Apba2 (Amyloid-beta A4 precursor protein-binding family A member 2) in Rattus norvegicus [O35431]

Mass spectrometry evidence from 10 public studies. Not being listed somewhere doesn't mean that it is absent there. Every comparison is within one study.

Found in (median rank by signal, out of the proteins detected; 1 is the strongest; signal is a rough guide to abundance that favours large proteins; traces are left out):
- cerebellum molecular layer; no. 2500 of 5100 (1 study)
- lateral septum; no. 2200 of 3800 (1 study)
- medial amygdala; no. 2500 of 4500 (1 study)
- hippocampus; no. 3000 of 6400 (4 studies, 2400 to 3300)
- cerebellar white matter; no. 2700 of 4900 (1 study)
- spinal cord; no. 3600 of 5700 (2 studies, 3000 to 4200)
- INS-1E cells; no. 6100 of 10000 (1 study)

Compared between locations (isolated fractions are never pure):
- Rattus norvegicus INS-1E cells | cytoplasm vs total lysate | 1.9-fold higher (n=3)